# Homo sapiens cDNA FLJ76079, highly similar to Homo sapiens lymphocyte-specific protein 1 (LSP1), mRNA (A8K2L4)

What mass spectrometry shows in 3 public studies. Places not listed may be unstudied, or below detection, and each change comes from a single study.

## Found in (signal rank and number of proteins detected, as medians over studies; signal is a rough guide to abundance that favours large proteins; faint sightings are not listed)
* leukocytes [#94 of 880 (1 study)]
* liver microtissues [#890 of 1300 (1 study)]

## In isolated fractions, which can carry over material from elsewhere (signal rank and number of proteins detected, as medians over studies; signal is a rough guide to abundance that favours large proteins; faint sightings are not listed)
* monocyte-derived macrophages, cell surface [#130 of 890 (1 study)]